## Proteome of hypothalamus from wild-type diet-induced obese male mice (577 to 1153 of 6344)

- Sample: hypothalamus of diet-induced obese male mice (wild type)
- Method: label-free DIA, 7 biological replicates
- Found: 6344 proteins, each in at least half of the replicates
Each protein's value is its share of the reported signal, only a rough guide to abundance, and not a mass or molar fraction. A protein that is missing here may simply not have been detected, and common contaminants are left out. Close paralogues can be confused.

rank	symbol	share (ppm)	found in
577	Synj1	260	7/7
578	Dbn1	260	7/7
579	Hnrnpr	260	7/7
580	Ncl	260	7/7
581	Rpl26	260	7/7
582	Rpl18	250	7/7
583	Nefl	250	7/7
584	Snx3	250	7/7
585	Gna11	250	7/7
586	L1cam	250	7/7
587	Map6	250	7/7
588	Syn1	250	7/7
589	Prkce	250	7/7
590	Vcan	250	7/7
591	Rph3a	250	7/7
592	Eif4a2	250	7/7
593	Matr3	250	7/7
594	Rida	250	7/7
595	Map1b	250	7/7
596	Pgp	250	7/7
597	Clpp	250	6/7
598	Syt5	250	7/7
599	Cmpk2	250	7/7
600	Mtnd1	250	7/7
601	Atp2b1	250	7/7
602	Guk1	240	7/7
603	Cops3	240	7/7
604	Pdia4	240	7/7
605	Grhpr	240	7/7
606	Acot13	240	7/7
607	Itpa	240	7/7
608	Tcp1	240	7/7
609	Sccpdh	240	7/7
610	Arpc2	240	7/7
611	Atp6v1h	240	7/7
612	Hibch	240	7/7
613	Hspa12a	240	7/7
614	Gnaq	240	7/7
615	Slc12a5	240	7/7
616	Nefh	240	7/7
617	Iqsec1	240	7/7
618	Ssr1	240	7/7
619	Rpsa	240	7/7
620	Kgd4	240	7/7
621	C1qbp	240	7/7
622	Aldh18a1	240	7/7
623	Slc17a7	240	7/7
624	Cplx1	230	7/7
625	Gdi1	230	7/7
626	Cltb	230	7/7
627	Cct7	230	7/7
628	Camk2d	230	7/7
629	Cyc1	230	7/7
630	Ndufs3	230	7/7
631	Ndufs7	230	7/7
632	Tmem9b	230	7/7
633	Psma5	230	7/7
634	Epb41l1	230	7/7
635	Dmxl2	230	7/7
636	Snx1	230	7/7
637	Actr1a	230	7/7
638	Hapln1	230	7/7
639	Pafah1b3	230	7/7
640	Cacna2d1	230	7/7
641	Tbc1d24	230	7/7
642	Tmod2	230	7/7
643	Ppp1r14c	230	6/7
644	Psmd1	230	7/7
645	Anks1b	230	7/7
646	Acadl	230	7/7
647	H1-3	230	4/7
648	Dnajc11	220	7/7
649	Rpl15	220	7/7
650	Serpinb1a	220	7/7
651	Pea15	220	7/7
652	Mthfd1	220	7/7
653	Cab39	220	7/7
654	Snx4	220	7/7
655	Cyb5b	220	7/7
656	Acot1	220	7/7
657	Rps6	220	7/7
658	Nadk2	220	7/7
659	Napa	220	7/7
660	Slc25a1	220	7/7
661	Map1a	220	7/7
662	Opcml	220	7/7
663	Epm2aip1	220	7/7
664	Etfdh	220	7/7
665	Ociad2	220	7/7
666	Ahcyl1	220	7/7
667	Ddx17	220	7/7
668	Glod4	220	7/7
669	Cul3	220	7/7
670	Letm1	220	7/7
671	Cdk5	220	7/7
672	Prdx3	220	7/7
673	Ly6h	220	7/7
674	Cyrib	220	7/7
675	Arpc4	220	7/7
676	Rps13	210	7/7
677	Cd9	210	7/7
678	Hspa2	210	7/7
679	Pdcd5	210	7/7
680	Scamp5	210	7/7
681	Smap1	210	7/7
682	Nudt10/Nudt11	210	7/7
683	Hspa4	210	7/7
684	Gng3	210	7/7
685	Gstz1	210	7/7
686	Smap2	210	7/7
687	Adh5	210	7/7
688	Pak1	210	7/7
689	Abracl	210	7/7
690	Oxct1	210	7/7
691	Rars1	210	7/7
692	Lin7c	210	7/7
693	Adprh	210	7/7
694	Clip2	210	7/7
695	Hnrnpul2	210	7/7
696	Ctnnb1	210	7/7
697	Map1s	210	7/7
698	Snrpg	210	7/7
699	Uba5	210	7/7
700	Ppp1cb	210	7/7
701	Rufy3	210	7/7
702	Slc1a3	210	7/7
703	Cstb	210	7/7
704	Timm10	200	7/7
705	Ppme1	200	7/7
706	Syt2	200	7/7
707	Ndufb11	200	7/7
708	Pdcd6ip	200	7/7
709	Ptpn11	200	7/7
710	Myl12b	200	4/7
711	Rtn4	200	7/7
712	Atp5pf	200	7/7
713	Rps21	200	7/7
714	Sfxn3	200	6/7
715	Add1	200	7/7
716	Rpl18a	200	7/7
717	Thsd7b	200	7/7
718	Vps35	200	7/7
719	Slc6a1	200	7/7
720	Ass1	200	7/7
721	Cyb5r1	200	7/7
722	Rplp0	200	7/7
723	Psmd11	200	7/7
724	Ppa2	200	7/7
725	Eef1b	200	7/7
726	Rhog	190	7/7
727	Arhgef7	190	7/7
728	Ndrg4	190	7/7
729	Map2k2	190	7/7
730	Lancl2	190	7/7
731	Ube2o	190	7/7
732	Chchd6	190	7/7
733	Impact	190	7/7
734	Psmd7	190	7/7
735	Sars1	190	7/7
736	Idh2	190	7/7
737	Psma7	190	7/7
738	Psmd6	190	7/7
739	Ndufv3	190	7/7
740	Naxd	190	7/7
741	Rhot1	190	7/7
742	Ganab	190	7/7
743	Rab5b	190	7/7
744	Septin9	190	7/7
745	Rpl22l1	190	7/7
746	Psmc4	190	7/7
747	Rps27	190	7/7
748	Khsrp	190	7/7
749	Pde1b	190	7/7
750	Purb	190	7/7
751	Map4	190	7/7
752	Sfpq	190	7/7
753	Tst	190	7/7
754	Tma7	190	7/7
755	Pcca	190	7/7
756	Ndufa2	190	7/7
757	Hspa4l	190	7/7
758	Maoa	190	7/7
759	Ywhah	190	7/7
760	Selenbp1	190	7/7
761	Bcan	190	7/7
762	Psph	190	7/7
763	Slc6a9	190	7/7
764	Cyfip1	190	7/7
765	Hsph1	180	7/7
766	Slc12a2	180	7/7
767	Hapln2	180	7/7
768	Nrgn	180	7/7
769	Cap1	180	7/7
770	Dpp10	180	7/7
771	Cds2	180	7/7
772	Nrcam	180	7/7
773	Acly	180	7/7
774	Bcas1	180	7/7
775	Psd3	180	7/7
776	Eif4e	180	7/7
777	Cryz	180	7/7
778	Hspa1b/Hspa1a	180	7/7
779	Enoph1	180	7/7
780	Rplp2	180	7/7
781	Acp1	180	7/7
782	Hadha	180	7/7
783	Dpysl3	180	7/7
784	Rack1	180	7/7
785	Gpd1	180	7/7
786	Psmb5	180	7/7
787	Flot2	180	7/7
788	Nsfl1c	180	7/7
789	Wdr54	180	7/7
790	Cpne6	180	7/7
791	Cops2	180	7/7
792	Psma3	180	7/7
793	Lta4h	180	7/7
794	Srsf7	180	7/7
795	Rps3a	180	7/7
796	Gm49804	180	7/7
797	Mapk10	180	7/7
798	Dstn	180	7/7
799	Rpl8	180	7/7
800	Hibadh	180	7/7
801	Itfg1	180	7/7
802	Gspt1	180	7/7
803	Hmgb1	180	7/7
804	Mpst	180	7/7
805	Aldh1l1	180	7/7
806	Dhx9	170	7/7
807	Ube2d3	170	6/7
808	Scg5	170	7/7
809	Hnrnpu	170	7/7
810	Nedd8	170	7/7
811	Camk2g	170	7/7
812	Flot1	170	7/7
813	Phyhip	170	7/7
814	Traf3	170	7/7
815	Gatd1	170	7/7
816	Pcbp1	170	7/7
817	Naxe	170	7/7
818	Aldh1a1	170	7/7
819	Bcat1	170	7/7
820	Fxyd1	170	6/7
821	Fus	170	7/7
822	Nars1	170	7/7
823	Myo6	170	7/7
824	Eef2	170	7/7
825	Hint3	170	7/7
826	Acadm	170	7/7
827	Prxl2b	170	7/7
828	Plcb4	170	7/7
829	Lasp1	170	7/7
830	Trh	170	7/7
831	Cotl1	170	7/7
832	Tppp	170	7/7
833	Sacm1l	170	7/7
834	Rps8	170	7/7
835	Kpnb1	170	7/7
836	Cadps	170	7/7
837	RTRAF	170	7/7
838	Nfs1	170	7/7
839	Cask	170	7/7
840	Wdr37	170	7/7
841	Actr1b	170	7/7
842	Ptk2b	170	7/7
843	Ak4	170	7/7
844	Trmt112	160	7/7
845	Erp29	160	7/7
846	Kif21a	160	7/7
847	Psmc5	160	7/7
848	Dnpep	160	7/7
849	Bola2	160	7/7
850	Cd99l2	160	7/7
851	Cnrip1	160	7/7
852	Ipo4	160	7/7
853	Lactb	160	7/7
854	Tspan2	160	7/7
855	Septin6	160	7/7
856	Actbl2	160	7/7
857	Rpl11	160	7/7
858	Ampd2	160	7/7
859	Pgrmc2	160	7/7
860	Rpl32	160	7/7
861	Pgm2l1	160	7/7
862	Clu	160	7/7
863	Nags	160	4/7
864	Ppp1cc	160	7/7
865	Mat2a	160	7/7
866	Eif3f	160	7/7
867	Eml2	160	7/7
868	Acaa1a	160	7/7
869	Snx5	160	7/7
870	Snx27	160	7/7
871	Tmem11	160	7/7
872	Sdhd	160	6/7
873	Ctbp1	160	7/7
874	Kif5c	160	7/7
875	Eci1	160	7/7
876	Psmd2	160	7/7
877	Gnaz	160	7/7
878	Ppp2r5e	160	7/7
879	Jpt1	160	7/7
880	Aldh6a1	160	7/7
881	Atp2b4	160	7/7
882	Rps15a	160	7/7
883	Ndufab1	160	7/7
884	Atp2a1	160	7/7
885	Tceal5	160	7/7
886	Rps15	160	7/7
887	Pzp	160	7/7
888	Hprt1	160	7/7
889	Mtx2	160	7/7
890	Decr1	160	7/7
891	Coro2b	150	7/7
892	Rpl24	150	7/7
893	Lcmt1	150	7/7
894	Rab31	150	7/7
895	Krt8	150	7/7
896	Pip5k1c	150	7/7
897	Fam98b	150	7/7
898	Nipsnap1	150	7/7
899	Stk38l	150	6/7
900	Ipo7	150	7/7
901	Kcnab2	150	7/7
902	Lamtor5	150	7/7
903	Ndufb3	150	7/7
904	Cct5	150	7/7
905	Ndufb8	150	7/7
906	Rps19	150	7/7
907	Armc1	150	7/7
908	Timm29	150	6/7
909	Ppid	150	7/7
910	Psma6	150	7/7
911	Dnajc6	150	7/7
912	Rps12	150	7/7
913	Eloc	150	7/7
914	Adap1	150	7/7
915	Ap1b1	150	7/7
916	P4hb	150	7/7
917	Rpl22	150	7/7
918	Atp5me	150	7/7
919	Ppp2r2a	150	7/7
920	Thop1	150	7/7
921	Acot2	150	7/7
922	Mapre2	150	7/7
923	Tmem33	150	7/7
924	Agk	150	7/7
925	Ogdhl	150	7/7
926	Bri3bp	150	6/7
927	Chchd3	150	7/7
928	Serpina1d	150	7/7
929	Pcbd1	150	7/7
930	Safb	150	7/7
931	Serpina1c	150	4/7
932	Gdap1l1	150	7/7
933	C2cd2l	150	7/7
934	Prkar1b	150	7/7
935	Exog	150	7/7
936	Arpp19	150	7/7
937	Gpd1l	150	7/7
938	Aldh7a1	150	7/7
939	Vgf	150	7/7
940	Kpna4	150	7/7
941	Prrt2	150	7/7
942	Serpina3k	150	7/7
943	Lmna	150	7/7
944	Acyp2	150	7/7
945	Pgls	150	7/7
946	Hmgn2	150	7/7
947	Aldh1b1	150	7/7
948	Lgi1	150	7/7
949	Rpl23a	140	7/7
950	Ahsa1	140	7/7
951	Myo5a	140	7/7
952	Nlgn3	140	7/7
953	Elavl2	140	7/7
954	Ppp1r2	140	7/7
955	Me3	140	7/7
956	Atp2b3	140	7/7
957	Farsa	140	7/7
958	Eif3h	140	7/7
959	Elob	140	7/7
960	Fsd1	140	7/7
961	Tsnax	140	7/7
962	Atad3a	140	7/7
963	Park7	140	7/7
964	Ndufc2	140	7/7
965	Sv2c	140	7/7
966	Pnpo	140	7/7
967	Rab6a	140	7/7
968	Asns	140	7/7
969	Fbxo2	140	7/7
970	Mcu	140	7/7
971	Vim	140	7/7
972	Nckap1	140	7/7
973	Cul2	140	7/7
974	Rab3c	140	7/7
975	Ncs1	140	7/7
976	Rab18	140	7/7
977	Gaa	140	7/7
978	Hapln4	140	6/7
979	Calb1	140	7/7
980	Srsf1	140	7/7
981	Pdxp	140	6/7
982	Eipr1	140	7/7
983	Ak3	140	7/7
984	Gdap1	140	7/7
985	Slc6a6	140	7/7
986	Fgf12	140	7/7
987	Pfas	140	7/7
988	Rpl27	140	7/7
989	Tbcb	140	7/7
990	Sec14l2	140	7/7
991	Rap1gds1	140	7/7
992	Klc1	140	7/7
993	Sec31a	140	7/7
994	Kif5b	140	7/7
995	Akr1b1	140	7/7
996	Ociad1	140	7/7
997	Anxa7	140	7/7
998	Sumo1	140	6/7
999	Srr	140	7/7
1000	Cand1	140	7/7
1001	Pfdn1	140	7/7
1002	Ogt	140	7/7
1003	Hdac11	140	7/7
1004	Dlat	140	7/7
1005	Cntfr	140	7/7
1006	Me2	140	7/7
1007	Srgap2	140	7/7
1008	Slc1a4	140	7/7
1009	Mapk8ip3	140	7/7
1010	Rac1	140	7/7
1011	Srm	140	7/7
1012	Acyp1	140	7/7
1013	Asah1	130	7/7
1014	Rab6b	130	7/7
1015	Ptms	130	7/7
1016	Rpl28	130	7/7
1017	Rab2a	130	7/7
1018	Psmd8	130	7/7
1019	Phf5a	130	7/7
1020	Ptbp2	130	7/7
1021	Hars1	130	7/7
1022	Arl8b	130	7/7
1023	Rnpep	130	7/7
1024	Rnf14	130	7/7
1025	Fbl	130	7/7
1026	Hyou1	130	7/7
1027	Igsf8	130	7/7
1028	Dclk1	130	7/7
1029	Tars3	130	7/7
1030	Prkcsh	130	7/7
1031	Wdr48	130	7/7
1032	Tmem256	130	6/7
1033	Acot11	130	6/7
1034	Hgs	130	7/7
1035	Cmas	130	7/7
1036	Plcb1	130	7/7
1037	Tmem30a	130	7/7
1038	Tln2	130	7/7
1039	Dctn3	130	7/7
1040	Pdcd6	130	7/7
1041	Mars1	130	7/7
1042	Aak1	130	7/7
1043	Sptbn2	130	7/7
1044	Myo1d	130	7/7
1045	Plec	130	7/7
1046	Mgll	130	7/7
1047	Agfg1	130	7/7
1048	Uqcc2	130	7/7
1049	Atp1b3	130	7/7
1050	Myef2	130	7/7
1051	Slc30a1	130	7/7
1052	Acta2	130	7/7
1053	Trim9	130	7/7
1054	Epn1	130	7/7
1055	Cnpy2	130	7/7
1056	Rock2	130	7/7
1057	Mblac2	130	6/7
1058	Capns1	130	7/7
1059	Rbm39	130	7/7
1060	Gphn	130	7/7
1061	Gnb5	130	7/7
1062	Tsc22d1	130	7/7
1063	Hint2	130	7/7
1064	Mtnd5	130	7/7
1065	Ddb1	130	7/7
1066	Bphl	130	7/7
1067	Cep170b	130	7/7
1068	Rasal1	130	7/7
1069	Ap1m1	130	7/7
1070	Ftl1	130	7/7
1071	App	130	7/7
1072	Crkl	130	7/7
1073	Timp2	130	7/7
1074	Slc6a7	130	7/7
1075	Cadm1	130	7/7
1076	Gad1	130	7/7
1077	Cygb	130	7/7
1078	Pgs1	130	6/7
1079	Rps17	130	7/7
1080	Tsn	130	7/7
1081	G3bp2	130	7/7
1082	St13	130	7/7
1083	Stam	130	7/7
1084	Fkbp3	120	7/7
1085	Slc25a23	120	6/7
1086	Cda	120	6/7
1087	Mapk3	120	7/7
1088	Abi1	120	7/7
1089	Apoa4	120	7/7
1090	Xpo1	120	7/7
1091	Gng12	120	6/7
1092	Rpl14	120	7/7
1093	Phf24	120	7/7
1094	Uqcc6	120	7/7
1095	Nit1	120	7/7
1096	Etfa	120	7/7
1097	Myg1	120	7/7
1098	Hsd17b10	120	7/7
1099	Mccc1	120	7/7
1100	Brk1	120	6/7
1101	Csnk2b	120	7/7
1102	Prkra	120	7/7
1103	Actn4	120	7/7
1104	Caskin1	120	7/7
1105	Acsbg1	120	7/7
1106	Pkp4	120	7/7
1107	Adsl	120	7/7
1108	Ndufa3	120	7/7
1109	Ndrg3	120	7/7
1110	Arhgap23	120	7/7
1111	Snd1	120	7/7
1112	Vapb	120	7/7
1113	Tdrkh	120	7/7
1114	Hexb	120	7/7
1115	Fhl1	120	7/7
1116	Mpi	120	7/7
1117	Map1lc3b	120	7/7
1118	Gart	120	7/7
1119	Map4k2	120	7/7
1120	Lypla1	120	7/7
1121	Psmd9	120	7/7
1122	Dcaf7	120	7/7
1123	Rps16	120	7/7
1124	Dync1li1	120	7/7
1125	Sh3glb1	120	7/7
1126	Ube2i	120	7/7
1127	Ttc1	120	7/7
1128	Plpbp	120	7/7
1129	Abi2	120	7/7
1130	Gabarapl1	120	7/7
1131	Agpat1	120	6/7
1132	Gls	120	7/7
1133	Dlg1	120	7/7
1134	Ppib	120	7/7
1135	Slc16a1	120	7/7
1136	Pfdn6	120	7/7
1137	Rps7	120	7/7
1138	Rraga	120	7/7
1139	Arl3	120	7/7
1140	Aifm1	120	7/7
1141	Eif3a	120	7/7
1142	Lrp1	120	7/7
1143	Pef1	120	7/7
1144	Pip4k2c	120	7/7
1145	Clic6	120	7/7
1146	Hsbp1	120	6/7
1147	Psma4	120	7/7
1148	Ttr	120	7/7
1149	Gps1	120	7/7
1150	Ahcyl2	120	7/7
1151	G3bp1	120	7/7
1152	Atp6v1g1	120	7/7
1153	Ndufa11	120	7/7